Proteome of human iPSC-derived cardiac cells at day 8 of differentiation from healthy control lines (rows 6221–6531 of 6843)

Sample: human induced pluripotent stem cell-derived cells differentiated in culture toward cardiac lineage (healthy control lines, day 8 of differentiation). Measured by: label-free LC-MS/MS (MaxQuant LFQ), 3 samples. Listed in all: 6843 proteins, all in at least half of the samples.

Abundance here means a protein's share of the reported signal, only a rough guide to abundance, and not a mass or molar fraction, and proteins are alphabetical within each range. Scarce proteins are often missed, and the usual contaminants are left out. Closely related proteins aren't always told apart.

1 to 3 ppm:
gene_name	protein_name
ABRAXAS1	BRCA1-A complex subunit Abraxas 1
ADCY6/ADCY5	Adenylate cyclase type 6
ADSS1	Adenylosuccinate synthetase isozyme 1
AIFM2	Ferroptosis suppressor protein 1
ALG12	Dol-P-Man:Man(7)GlcNAc(2)-PP-Dol alpha-1,6-mannosyltransferase
ALKBH4	Alpha-ketoglutarate-dependent dioxygenase alkB homolog 4
ALKBH7	Alpha-ketoglutarate-dependent dioxygenase alkB homolog 7, mitochondrial
AMBRA1	Activating molecule in BECN1-regulated autophagy protein 1
ANAPC10	Anaphase-promoting complex subunit 10
ANGPTL4	Angiopoietin-related protein 4
ANKRD16	Ankyrin repeat domain-containing protein 16
ANKRD26	Ankyrin repeat domain-containing protein 26
AP1M2	AP-1 complex subunit mu-2
AP3M2	AP-3 complex subunit mu-2
AP4M1	AP-4 complex subunit mu-1
ARAF	Serine/threonine-protein kinase A-Raf
ARFRP1	ADP-ribosylation factor-related protein 1
ARHGAP21	Rho GTPase-activating protein 21
ARHGAP4	Rho GTPase-activating protein 4
ATCAY	Caytaxin
ATF2	Cyclic AMP-dependent transcription factor ATF-2
ATP13A3	Polyamine-transporting ATPase 13A3
BAD	Bcl2-associated agonist of cell death
BCHE	Cholinesterase
BICRA	BRD4-interacting chromatin-remodeling complex-associated protein
BLOC1S5	Biogenesis of lysosome-related organelles complex 1 subunit 5
BORCS6	BLOC-1-related complex subunit 6
BRMS1L	Breast cancer metastasis-suppressor 1-like protein
C1orf122	Uncharacterized protein C1orf122
C1QTNF4	Complement C1q tumor necrosis factor-related protein 4
C6orf89	Bombesin receptor-activated protein C6orf89
CA5B	Carbonic anhydrase 5B, mitochondrial
CAMK1	Calcium/calmodulin-dependent protein kinase type 1
CAMKV	CaM kinase-like vesicle-associated protein
CARNMT1	Carnosine N-methyltransferase
CASKIN2	Caskin-2
CASTOR2	Cytosolic arginine sensor for mTORC1 subunit 2
CCM2	Cerebral cavernous malformations 2 protein
CCNA2	Cyclin-A2
CDC6	Cell division control protein 6 homolog
CDK18	Cyclin-dependent kinase 18
CDKN2AIPNL	CDKN2AIP N-terminal-like protein
CENATAC	Centrosomal AT-AC splicing factor
CENPB	Major centromere autoantigen B
CENPM	Centromere protein M
CENPQ	Centromere protein Q
CEP131	Centrosomal protein of 131 kDa
CEP135	Centrosomal protein of 135 kDa
CEP170B	Centrosomal protein of 170 kDa protein B
CEP44	Centrosomal protein of 44 kDa
CETN3	Centrin-3
CFAP97	Cilia- and flagella-associated protein 97
CHCHD5	Coiled-coil-helix-coiled-coil-helix domain-containing protein 5
CHSY1	Chondroitin sulfate synthase 1
CIAO3	Cytosolic iron-sulfur assembly component 3
CLCN6	H(+)/Cl(-) exchange transporter 6
CLN5	Bis(monoacylglycero)phosphate synthase CLN5
CMTM3	CKLF-like MARVEL transmembrane domain-containing protein 3
CNNM4	Metal transporter CNNM4
CNOT8	CCR4-NOT transcription complex subunit 8
CNRIP1	CB1 cannabinoid receptor-interacting protein 1
CNTNAP1	Contactin-associated protein 1
COL13A1	Collagen alpha-1(XIII) chain
CORO1A	Coronin-1A
CPE	Carboxypeptidase E
CPT1C	Palmitoyl thioesterase CPT1C
CRACD	Capping protein-inhibiting regulator of actin dynamics
CRADD	Death domain-containing protein CRADD
CSNK1D	Casein kinase I isoform delta
CST3	Cystatin-C
CWC25	Pre-mRNA-splicing factor CWC25 homolog
DCAF10	DDB1- and CUL4-associated factor 10
DCUN1D3	DCN1-like protein 3
DDB2	DNA damage-binding protein 2
DDR1	Epithelial discoidin domain-containing receptor 1
DDX11	ATP-dependent DNA helicase DDX11
DHRSX	Polyprenol dehydrogenase
DHX34	Probable ATP-dependent RNA helicase DHX34
DIP2C	Disco-interacting protein 2 homolog C
DIS3L	DIS3-like exonuclease 1
DNLZ	DNL-type zinc finger protein
DNM1	Dynamin-1
DOCK4	Dedicator of cytokinesis protein 4
EFNB3	Ephrin-B3
EFS	Embryonal Fyn-associated substrate
EHD2	EH domain-containing protein 2
ELP4	Elongator complex protein 4
ELP5	Elongator complex protein 5
ENC1	Ectoderm-neural cortex protein 1
EPHA4	Ephrin type-A receptor 4
ERCC6	DNA excision repair protein ERCC-6
FADS3	Fatty acid desaturase 3
FAM3A	Protein FAM3A
FARP2	FERM, ARHGEF and pleckstrin domain-containing protein 2
FBXO11	F-box only protein 11
FBXO21	F-box only protein 21
FBXO3	F-box only protein 3
FBXW9	F-box/WD repeat-containing protein 9
FGFR1	Fibroblast growth factor receptor 1
FHIP2B	FHF complex subunit HOOK-interacting protein 2B
FIGN	Fidgetin
FIGNL1	Fidgetin-like protein 1
FIGNL2	Fidgetin-like protein 2
FPGS	Folylpolyglutamate synthase, mitochondrial
FZD7	Frizzled-7
GALNT17	Polypeptide N-acetylgalactosaminyltransferase 17
GBP2	Guanylate-binding protein 2
GBX2	Homeobox protein GBX-2
GLT8D1	Glycosyltransferase 8 domain-containing protein 1
GPM6A	Neuronal membrane glycoprotein M6-a
GPRASP2	G-protein coupled receptor-associated sorting protein 2
GRAMD4	GRAM domain-containing protein 4
GRB7	Growth factor receptor-bound protein 7
GREB1	Protein GREB1
GRHL2	Grainyhead-like protein 2 homolog
GSE1	Genetic suppressor element 1
GTF2H1	General transcription factor IIH subunit 1
HABP4	Intracellular hyaluronan-binding protein 4
HAPLN3	Hyaluronan and proteoglycan link protein 3
HEATR5A	HEAT repeat-containing protein 5A
HMBOX1	Homeobox-containing protein 1
HOOK2	Protein Hook homolog 2
HPCAL1/HPCA	Hippocalcin-like protein 1
HSD11B2	11-beta-hydroxysteroid dehydrogenase type 2
HUS1	Checkpoint protein HUS1
ICAM1	Intercellular adhesion molecule 1
IFT46	Intraflagellar transport protein 46 homolog
IGSF1	Immunoglobulin superfamily member 1
IL17RD	Interleukin-17 receptor D
ING1	Inhibitor of growth protein 1
ING3	Inhibitor of growth protein 3
INPP5A	Inositol polyphosphate-5-phosphatase A
IP6K1	Inositol hexakisphosphate kinase 1
IPO13	Importin-13
IQCB1	IQ calmodulin-binding motif-containing protein 1
IRS2	Insulin receptor substrate 2
ITFG1	T-cell immunomodulatory protein
JADE1	Protein Jade-1
KANSL2	KAT8 regulatory NSL complex subunit 2
KCNN2/KCNN3	Small conductance calcium-activated potassium channel protein 2
KIF7	Kinesin-like protein KIF7
KIFAP3	Kinesin-associated protein 3
KLHL25	Kelch-like protein 25
KMT2D	Histone-lysine N-methyltransferase 2D
KNSTRN	Small kinetochore-associated protein
KSR1	Kinase suppressor of Ras 1
KTI12	Protein KTI12 homolog
KYAT1	Kynurenine--oxoglutarate transaminase 1
LARP1B	La-related protein 1B
LEF1	Lymphoid enhancer-binding factor 1
LFNG	Beta-1,3-N-acetylglucosaminyltransferase lunatic fringe
LGI1	Leucine-rich glioma-inactivated protein 1
LIMK1	LIM domain kinase 1
LMO4	LIM domain transcription factor LMO4
LRCH1	Leucine-rich repeat and calponin homology domain-containing protein 1
LRRC14	Leucine-rich repeat-containing protein 14
LRRC20	Leucine-rich repeat-containing protein 20
LRRC8D	Volume-regulated anion channel subunit LRRC8D
LSM5	U6 snRNA-associated Sm-like protein LSm5
MADD	MAP kinase-activating death domain protein
MAP4K2	Mitogen-activated protein kinase kinase kinase kinase 2
MAX	Protein max
MBOAT2	Membrane-bound glycerophospholipid O-acyltransferase 2
MBTD1	MBT domain-containing protein 1
MCUB	Calcium uniporter regulatory subunit MCUb, mitochondrial
MEAF6	Chromatin modification-related protein MEAF6
MECOM	Histone-lysine N-methyltransferase MECOM
MED13L	Mediator of RNA polymerase II transcription subunit 13-like
MEF2A	Myocyte-specific enhancer factor 2A
MEF2D	Myocyte-specific enhancer factor 2D
MEGF8	Multiple epidermal growth factor-like domains protein 8
MELK	Maternal embryonic leucine zipper kinase
MIDEAS	Mitotic deacetylase-associated SANT domain protein
MIEF1	Mitochondrial dynamics protein MIEF1
MIS12	Protein MIS12 homolog
MRM1	rRNA methyltransferase 1, mitochondrial
MRTFA	Myocardin-related transcription factor A
MSL1	Male-specific lethal 1 homolog
NCOA1	Nuclear receptor coactivator 1
NECTIN1	Nectin-1
NFYB	Nuclear transcription factor Y subunit beta
NMU	Neuromedin-U
NPPA	Natriuretic peptides A
NSD1	Histone-lysine N-methyltransferase, H3 lysine-36 specific
NSUN6	tRNA (cytosine(72)-C(5))-methyltransferase NSUN6
ORAI1	Calcium release-activated calcium channel protein 1
PACS2	Phosphofurin acidic cluster sorting protein 2
PAFAH2	Platelet-activating factor acetylhydrolase 2, cytoplasmic
PAN2	PAN2-PAN3 deadenylation complex catalytic subunit PAN2
PANX1	Pannexin-1
PARL	Presenilin-associated rhomboid-like protein, mitochondrial
PATJ	InaD-like protein
PBX3	Pre-B-cell leukemia transcription factor 3
PCDH18	Protocadherin-18
PCGF1	Polycomb group RING finger protein 1
PDLIM3	PDZ and LIM domain protein 3
PDRG1	p53 and DNA damage-regulated protein 1
PDZD8	PDZ domain-containing protein 8
PEAK1	Inactive tyrosine-protein kinase PEAK1
PIBF1	Progesterone-induced-blocking factor 1
PIK3R2	Phosphatidylinositol 3-kinase regulatory subunit beta
PIPOX	Peroxisomal sarcosine oxidase
PLA2G15	Lysosomal phospholipase A and acyltransferase
PLEKHA8/PLEKHA8P1	Pleckstrin homology domain-containing family A member 8
PLEKHG3	Pleckstrin homology domain-containing family G member 3
PLSCR1	Phospholipid scramblase 1
PLSCR3	Phospholipid scramblase 3
PLTP	Phospholipid transfer protein
POLI	DNA polymerase iota
POLR2M	DNA-directed RNA polymerase II subunit GRINL1A
POMGNT2	Protein O-linked-mannose beta-1,4-N-acetylglucosaminyltransferase 2
PPM1L	Protein phosphatase 1L
PRAG1	Inactive tyrosine-protein kinase PRAG1
PRDM10	PR domain zinc finger protein 10
PROX1	Prospero homeobox protein 1
PRR12	Proline-rich protein 12
PRSS35	Inactive serine protease 35
PTPN14	Tyrosine-protein phosphatase non-receptor type 14
PUS3	tRNA pseudouridine(38/39) synthase
RAB30	Ras-related protein Rab-30
RAB6B	Ras-related protein Rab-6B
RABAC1	Prenylated Rab acceptor protein 1
RABEPK	Rab9 effector protein with kelch motifs
RABGAP1L	Rab GTPase-activating protein 1-like
RABIF	Guanine nucleotide exchange factor MSS4
RALGPS2	Ras-specific guanine nucleotide-releasing factor RalGPS2
RAPGEF6	Rap guanine nucleotide exchange factor 6
RCHY1	RING finger and CHY zinc finger domain-containing protein 1
RELN	Reelin
RIPOR1	Rho family-interacting cell polarization regulator 1
RMND5A	E3 ubiquitin-protein transferase RMND5A
RNASET2	Ribonuclease T2
RNF11	RING finger protein 11
RNF31	E3 ubiquitin-protein ligase RNF31
RNF5	E3 ubiquitin-protein ligase RNF5
RSPRY1	RING finger and SPRY domain-containing protein 1
SACS	Sacsin
SAV1	Protein salvador homolog 1
SERF2	Small EDRK-rich factor 2
SERPINA3	Alpha-1-antichymotrypsin
SHCBP1	SHC SH2 domain-binding protein 1
SIK3	Serine/threonine-protein kinase SIK3
SLC25A17	Peroxisomal membrane protein PMP34
SLC35E1	Solute carrier family 35 member E1
SLC7A2	Cationic amino acid transporter 2
SNAPC4	snRNA-activating protein complex subunit 4
SNTB1	Beta-1-syntrophin
SNX29	Sorting nexin-29
SOX9	Transcription factor SOX-9
SP1	Transcription factor Sp1
ST6GAL1	Beta-galactoside alpha-2,6-sialyltransferase 1
STK35	Serine/threonine-protein kinase 35
SUFU	Suppressor of fused homolog
SUGCT	Succinyl-CoA:glutarate CoA-transferase
SULF2	Extracellular sulfatase Sulf-2
SUV39H1	Histone-lysine N-methyltransferase SUV39H1
SYNJ2	Synaptojanin-2
SYT1	Synaptotagmin-1
TAB2	TGF-beta-activated kinase 1 and MAP3K7-binding protein 2
TACC1	Transforming acidic coiled-coil-containing protein 1
TAF5L	TAF5-like RNA polymerase II p300/CBP-associated factor-associated factor 65 kDa subunit 5L
TARS3	Threonine--tRNA ligase 2, cytoplasmic
TBC1D22A	TBC1 domain family member 22A
TBCK	TBC domain-containing protein kinase-like protein
TFDP1	Transcription factor Dp-1
THBS3	Thrombospondin-3
TLE4	Transducin-like enhancer protein 4
TMED8	Protein TMED8
TMEM120A	Transmembrane protein 120A
TMEM131	Transmembrane protein 131
TPD52	Tumor protein D52
TRAF3IP1	TRAF3-interacting protein 1
TRIM22	E3 ubiquitin-protein ligase TRIM22
TRMU	Mitochondrial tRNA-specific 2-thiouridylase 1
TRUB2	Pseudouridylate synthase TRUB2, mitochondrial
TSEN15	tRNA-splicing endonuclease subunit Sen15
TSEN54	tRNA-splicing endonuclease subunit Sen54
TTC39C	Tetratricopeptide repeat protein 39C
UBTD2	Ubiquitin domain-containing protein 2
UNC119	Protein unc-119 homolog A
URI1	Unconventional prefoldin RPB5 interactor 1
USP1	Ubiquitin carboxyl-terminal hydrolase 1
USP42	Ubiquitin carboxyl-terminal hydrolase 42
VASN	Vasorin
VPS37A	Vacuolar protein sorting-associated protein 37A
WDR20	WD repeat-containing protein 20
WNT3	Proto-oncogene Wnt-3
ZBTB40	Zinc finger and BTB domain-containing protein 40
ZDHHC20	Palmitoyltransferase ZDHHC20
ZER1	Protein zer-1 homolog
ZFAND1	AN1-type zinc finger protein 1
ZFP37	Zinc finger protein 37 homolog
ZFP91	E3 ubiquitin-protein ligase ZFP91
ZFTRAF1	Zinc finger TRAF-type-containing protein 1
ZFYVE19	Abscission/NoCut checkpoint regulator
ZNF131	Zinc finger protein 131
ZNF397	Zinc finger protein 397
ZNF581	Zinc finger protein 581
ZNF592	Zinc finger protein 592
ZNF598	E3 ubiquitin-protein ligase ZNF598
ZNF618	Zinc finger protein 618
ZNF668	Zinc finger protein 668
ZNF771	Zinc finger protein 771
ZNF777	Zinc finger protein 777
ZNF8	Zinc finger protein 8
ZNF813	Zinc finger protein 813
ZNHIT2	Zinc finger HIT domain-containing protein 2
ZNHIT6	Box C/D snoRNA protein 1
ZRSR2/ZRSR2P1	U2 small nuclear ribonucleoprotein auxiliary factor 35 kDa subunit-related protein 2
ZSCAN18	Zinc finger and SCAN domain-containing protein 18
ZYG11B	Protein zyg-11 homolog B